Title: Mgat1 (Alpha-1,3-mannosyl-glycoprotein 2-beta-N-acetylglucosaminyltransferase), Mus musculus [P27808]

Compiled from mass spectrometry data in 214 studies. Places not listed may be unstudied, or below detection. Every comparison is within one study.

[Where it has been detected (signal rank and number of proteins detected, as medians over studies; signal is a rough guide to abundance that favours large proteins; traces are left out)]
• primary neurons  no. 1400 of 9200 (1 study)
• liver endothelial cells  no. 1100 of 4100 (1 study)
• liver-recruited macrophages  no. 1200 of 4600 (1 study)
• peritoneal mast cells  no. 1300 of 4700 (1 study)
• gonadal white adipocytes  no. 1700 of 7600 (1 study)
• intestinal epithelial cells  no. 1700 of 7300 (1 study)
• fibroblasts  no. 1900 of 7900 (1 study)
• pericytes  no. 1600 of 5000 (1 study)
• bone marrow inflammatory monocytes  no. 1900 of 6700 (1 study)
• liver sinusoidal endothelial cells  no. 1900 of 6500 (1 study)
• cardiac endothelial cells  no. 1200 of 2100 (1 study)
• colon epithelium (Mus musculus with Citrobacter rodentium)  no. 2200 of 6300 (1 study)
• colon epithelial cells  no. 2200 of 5800 (4 studies, 1600 to 3300)
• blood myeloid cells  no. 2300 of 6000 (1 study)
• calvarial osteoblasts  no. 2000 of 4800 (1 study)
• ileum  no. 2300 of 6100 (1 study)
• embryonic fibroblasts  no. 2400 of 6700 (15 studies, middle half 1900 to 2800)
• lymph node fibroblastic reticular cells  no. 1600 of 2800 (1 study)
• Th17 cells  no. 2300 of 6000 (1 study)
• reprogrammed hepatocytes  no. 1900 of 3800 (1 study)
• spinal cord macrophages  no. 2900 of 8400 (1 study)
• proximal colon  no. 2500 of 5900 (1 study)
• Hoxb8-derived neutrophils  no. 2100 of 3900 (1 study)
• macrophages  no. 2500 of 5500 (2 studies, 2200 to 2700)
• lung tumor  no. 2500 of 5500 (1 study)
• spleen B cells  no. 2600 of 5900 (2 studies, 2400 to 2800)
• kidney glomerulus  no. 3200 of 8800 (1 study)
• distal colon  no. 2600 of 6000 (1 study)
• hepatocytes  no. 2900 of 7100 (2 studies, 2600 to 3200)
• lineage-negative bone marrow cells  no. 2200 of 4000 (1 study)
• bEnd.3 cells  no. 2600 of 5300 (2 studies, 2500 to 2600)
• hepatoma cells  no. 3300 of 8600 (1 study)
• T cells  no. 2900 of 6800 (2 studies, 2700 to 3100)
• adipose tissue  no. 2900 of 6500 (1 study)
• AML cells  no. 2700 of 5600 (1 study)
• cultured microglia  no. 3000 of 7000 (1 study)
• Th2 cells  no. 3100 of 7200 (2 studies, 2300 to 3900)
• cytotoxic T cells  no. 3000 of 6700 (4 studies, 2300 to 3200)
• lung fibroblasts  no. 3100 of 7100 (1 study)
• bone marrow-derived macrophages  no. 2900 of 6300 (6 studies, 1100 to 3400)
• glomerular endothelial cells  no. 2300 of 4000 (1 study)
• submandibular gland  no. 2300 of 3600 (1 study)
• ML-1 cells  no. 3100 of 7000 (1 study)
• marginal zone B cells  no. 2600 of 4900 (1 study)
• splenic marginal zone B cells  no. 2600 of 4900 (1 study)
• skin fibroblasts  no. 2800 of 5400 (1 study)
• colon  no. 3600 of 8800 (3 studies, 3300 to 3800)
• pancreas  no. 3300 of 7400 (2 studies, 3100 to 3600)
• forebrain  no. 3300 of 7600 (1 study)
• hematopoietic progenitor cells  no. 3100 of 6600 (1 study)
• brown adipose tissue  no. 3000 of 6100 (3 studies, 2600 to 5400)
• NIH-3T3 cells  no. 3000 of 5800 (4 studies, 2600 to 3800)
• bone marrow monocytes  no. 2500 of 4100 (1 study)
• spleen  no. 3600 of 8200 (6 studies, 2700 to 5100)
• peritoneal macrophages  no. 3200 of 6800 (1 study)
• kidney tubules  no. 3100 of 6100 (2 studies, 3000 to 3200)
• tenocytes  no. 3100 of 6200 (1 study)
• glomeruli  no. 3900 of 9700 (1 study)
• microglia  no. 3500 of 7400 (3 studies, 3100 to 4800)
• liver  no. 3200 of 6000 (36 studies, middle half 2700 to 3600)
• bone marrow  no. 3600 of 7600 (2 studies, 3200 to 4100)
• CD8+ T cells  no. 3500 of 7100 (8 studies, middle half 3100 to 4200)
• splenic red pulp macrophages  no. 3400 of 6400 (1 study)
• γδT17 cells  no. 3300 of 6100 (1 study)
• T-cell blasts  no. 2700 of 4100 (1 study)
• alveolar macrophages  no. 2700 of 4000 (1 study)
• intestine  no. 3400 of 6200 (2 studies, 2400 to 4300)
• bone marrow neutrophils  no. 2800 of 4200 (1 study)
• bone marrow pro/pre-B cells  no. 2800 of 4200 (1 study)
• sublingual gland  no. 2700 of 3900 (1 study)
• heart left ventricle  no. 3100 of 5000 (1 study)
• small intestine epithelium  no. 3000 of 4900 (1 study)
• CLU177 cells  no. 2800 of 4100 (1 study)
• thoracic aorta  no. 3900 of 7900 (1 study)
• calvaria  no. 3000 of 4600 (1 study)
• immortalized bone marrow-derived macrophages  no. 3300 of 5700 (2 studies, 2700 to 3900)
• epididymal white adipose tissue  no. 3600 of 6700 (2 studies, 3100 to 4100)
• small intestine  no. 3700 of 6900 (1 study)
• B cells  no. 3700 of 6800 (2 studies, 3100 to 4300)
• activated B cells  no. 3900 of 7800 (2 studies, 3500 to 4300)
• brain endothelial cells  no. 3400 of 5800 (2 studies, 2800 to 4000)
• BV-2 cells  no. 3500 of 6200 (3 studies, 1900 to 4000)
• preosteoclasts  no. 3400 of 5600 (1 study)
• small cell lung cancer cells  no. 3400 of 5700 (1 study)
• pancreatic islets  no. 3500 of 5900 (3 studies, 2900 to 3800)
• J774A.1 cells  no. 3500 of 5900 (1 study)
• CD4+ T cells  no. 3900 of 7100 (4 studies, 3200 to 3900)
• C2C12 cells  no. 3900 of 7200 (1 study)
• IMG microglial cells  no. 4100 of 7700 (2 studies, 3700 to 4500)
• kidney  no. 3800 of 6700 (10 studies, middle half 3500 to 4200)
• lung  no. 4200 of 7900 (7 studies, 750 to 5200)
• Hepa 1-6 cells  no. 4200 of 7800 (1 study)
• cardiomyocytes  no. 3500 of 5500 (1 study)
• Ba/F3 cells  no. 3700 of 5700 (1 study)
• pancreatic cancer cells  no. 4100 of 7100 (1 study)
• pancreatic epithelial cells  no. 3700 of 5400 (1 study)
• glomerulus  no. 4300 of 7400 (2 studies, 4000 to 4700)
• B16 cells  no. 3800 of 5600 (1 study)
• lymph node T cells  no. 4200 of 7000 (1 study)
• thymus  no. 4600 of 7900 (2 studies)
• large intestine  no. 4400 of 7300 (1 study)
• MIN6 cells  no. 4800 of 8300 (1 study)
• subcutaneous adipose tissue  no. 5000 of 8700 (1 study)
• visceral adipose tissue  no. 5000 of 8700 (1 study)
• ovary  no. 4900 of 7900 (1 study)
• podocytes  no. 4800 of 7400 (1 study)
• anterior presomitic mesoderm  no. 5200 of 7800 (1 study)
• blood progenitor cells  no. 5300 of 8300 (1 study)
• posterior presomitic mesoderm  no. 5100 of 7400 (1 study)
• somites  no. 5200 of 7500 (1 study)
• spermatogonia  no. 5100 of 7300 (1 study)
• spinal cord stem cell cultures  no. 5400 of 7700 (1 study)
• brain  no. 6900 of 9900 (1 study)

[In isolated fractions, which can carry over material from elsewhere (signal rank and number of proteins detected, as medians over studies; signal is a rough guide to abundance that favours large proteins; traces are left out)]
• reprogrammed hepatocytes, culture medium  no. 140 of 1700 (1 study)
• M1 myeloid leukemia cells, cell surface  no. 260 of 990 (1 study)
• intestine, integral membranes  no. 400 of 1900 (1 study)
• small intestinal epithelial cells, membranes  no. 1600 of 6400 (1 study)
• bone marrow, membranes  no. 2200 of 8500 (1 study)

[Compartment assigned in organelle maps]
• Golgi apparatus  kidney
• golgi apparatus  liver

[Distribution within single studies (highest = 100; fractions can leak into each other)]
• liver 100, kidney 34, brain 16
• fractions of neural stem cells: nucleus 100, whole 60, cytosol 17
• fractions of 4T1 cells: motile vesicles 100, 2800 g pellet 67, blebbisomes 27, small extracellular vesicles 20, down to large extracellular vesicles 16

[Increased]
• activated vs naive [primary B cells from mouse lymph nodes]: 1.5-fold (n=3)
• GATA-2 -77 enhancer mutant vs wild type [FACS-sorted blood progenitor cells from mice]: 1.7-fold (n=3)
• Ant2 knockout vs wild type [CD8 T cells from spleen of mice]: quantified only in Ant2 knockout (n=5)
• germ-free vs conventional microbiota [cecum of adult female C57BL/6J mice]: 4.1-fold (n=7)
• wild-type C. rodentium-attached cells (6 dpi) vs uninfected [EpCAM+ colonic epithelial cells sorted from distal colon of C57BL/6 mice]: 1.3-fold (n=3)
• CRM12 C. rodentium-attached cells (6 dpi) vs uninfected [EpCAM+ colonic epithelial cells sorted from distal colon of C57BL/6 mice]: 1.3-fold (n=3)
• CYLD-deficient vs wild-type, day 3 of reprogramming [mouse embryonic fibroblasts and early iPSC colonies during reprogramming with Yamanaka factors]: 1.9-fold (n=3)
• CYLD-deficient vs wild-type, day 4 of reprogramming [mouse embryonic fibroblasts and early iPSC colonies during reprogramming with Yamanaka factors]: 1.5-fold (n=3)
• 120 h vs 0 h [mouse embryonic stem cell-derived gastruloids]: quantified only in 120 h (n=3)
• 96 h vs 0 h [mouse embryonic stem cell-derived gastruloids]: quantified only in 96 h (n=3)
• day 4 neutrophils vs day 0 progenitors, control cells [neutrophils differentiated from mouse Hoxb8 cells for 4 days vs mouse Hoxb8 cell-derived progenitors, before differentiation]: 2.8-fold (n=3)
• differentiated enterocyte-like state (Wnt inhibition with IWP-2) vs crypt-like state (Wnt stimulation with CHIR99021) [mini-gut organoids grown from mouse Lgr5+ intestinal stem cells in Matrigel]: 1.6-fold (n=3)
• differentiated (Wnt inhibition, IWP-2) vs crypt-like (Wnt stimulation, CHIR99021) [mini-gut organoids grown in Matrigel from mouse Lgr5+ intestinal stem cells]: 1.6-fold (n=3)
• DEN-induced tumor vs saline-treated liver [mitochondria isolated from liver of adult C3H/HeJ mice]: 3-fold (n=8)
• DEN-induced tumor vs nontumor tissue of DEN-treated mice [mitochondria isolated from liver of adult C3H/HeJ mice]: 2.8-fold (n=9)
• hepatocyte-specific HyD-LIR-Venus expression (Alb-Cre) vs HyD-LIR flox/flox control without Cre [livers of 5-week-old HyD-LIR flox/flox mice]: 3-fold
• SEKI melanoma xenograft cachexia vs tumour-free controls, males [liver of BALB/c nude mice]: 1.3-fold (n=2)
• NPLC0393 vs no NPLC0393, both with CCl4 [liver of male C57BL/6 mice]: 1.4-fold (n=3)
• HPRT1 DsiRNA lipid nanoparticles vs no lipid nanoparticles, wild type [liver of mice]: 1.7-fold (n=3)
• hepatocyte-specific Atg7 knockout vs control [cytoplasmic fraction of livers from 3-month-old C57BL/6 mice]: 2.7-fold
• hepatocyte Atg7 knockout with p62 S351A vs control [cytoplasmic fraction of livers from 3-month-old C57BL/6 mice]: 2.2-fold
• hepatocyte Atg7 knockout with p62 T352A vs control [cytoplasmic fraction of livers from 3-month-old C57BL/6 mice]: 2.4-fold
• C26 tumour-bearing cachexia vs PBS control, both vehicle-treated [liver of adult male CD2F1 mice]: 1.8-fold (n=4)
• day 21 vs day 7 of osteogenic differentiation [matrix vesicles isolated from extracellular matrix of MC3T3-E1 mouse osteoblast cultures]: 1.5-fold (n=3)
• APP NL-G-F knock-in vs wild type, 12 months old [CD11b-positive microglia isolated from cerebrum of mice]: 2.7-fold (n=3)
• Cln3Δex7/8 homozygous vs control, at 3 months of age [acutely isolated (CD11b MACS) microglia from mice]: 1.7-fold (n=5)
• beta-cell Vps41 knockout vs floxed control [pancreatic islets of female mice]: 1.6-fold (n=3)
• IFN-γ activation vs resting [phagosomes isolated from RAW264.7 mouse macrophages]: quantified only in IFN-γ (n=3)

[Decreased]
• LPS and IL-4 (24 h) vs naive [CD19+ B cells sorted from lymph nodes of adult C57BL/6 mice]: 1.5-fold (n=3)
• anti-IgM + IL-4 (40 h) vs naive [B cells purified from lymph nodes of adult C57BL/6 mice]: 1.6-fold (n=3)
• 4 weeks vs 1 week of age [brain of C57BL/6J mice]: 2.6-fold (n=9)
• day 3 vs day 0 of reprogramming, wild-type [mouse embryonic fibroblasts and early iPSC colonies during reprogramming with Yamanaka factors]: 2.1-fold (n=3)
• CCDC134 knockout vs control sgRen [Hoxb8-immortalized myeloid progenitors from C57BL/6 mice differentiated into macrophages in culture]: 2-fold (n=4)
• 4 weeks vs 1 week of age [liver of C57BL/6J mice]: 2.2-fold (n=10)
• BB94 vs DMSO [conditioned medium of cultured pancreatic cancer cells derived from KPCP mouse tumors]: 1.6-fold (n=3)

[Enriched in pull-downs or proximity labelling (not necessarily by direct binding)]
• APEX2-CDK3 proximity labeling vs control AAV [biotin-phenol proximity-labeled streptavidin pull-downs from AAV-infected primary mouse cortical neurons]: quantified only in APEX2-CDK3 (n=3)
• LysoTag (L+) lysosome IP vs control (L-) IP [lysosome immunoprecipitates from liver of adult mice]: 63-fold (n=3)

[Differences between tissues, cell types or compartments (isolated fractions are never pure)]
• MoVes vs small EVs [extracellular vesicles from mouse 4T1 breast cancer cells]: 5.7-fold higher (n=3)
• MoVes vs large EVs [extracellular vesicles from mouse 4T1 breast cancer cells]: 5.5-fold higher (n=3)
• kidney vs brain [Mus musculus]: 2-fold higher (n=2)
• liver vs brain [Mus musculus]: 6-fold higher (n=2)
• mesangial cells vs endothelial cells [Mus musculus]: 2.6-fold lower (n=5)
• nucleus vs whole cell input [mouse neural stem cells]: 1.7-fold higher (n=4)
• nucleus vs cytosol [mouse neural stem cells]: 6.1-fold higher (n=4)
• pDC vs cDC1 [Mus musculus]: 1.6-fold higher (n=4)
• pDC vs cDC2 [Mus musculus]: 1.6-fold higher (n=4)
• podocytes vs endothelial cells [Mus musculus]: 2.2-fold lower (n=5)
• exosomes vs parental cell lysate [Mus musculus T-cell blasts]: 3.2-fold higher (n=3)

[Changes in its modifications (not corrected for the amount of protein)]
• T102 O-GalNAc glycosylation (P27808): Galnt3 knockout vs wild type [submandibular gland of six-month-old female mice]: 1.4-fold lower (n=2)
• T90 O-GalNAc glycosylation (P27808): Galnt3 knockout vs wild type [submandibular gland of six-month-old female mice]: 1.3-fold lower (n=2)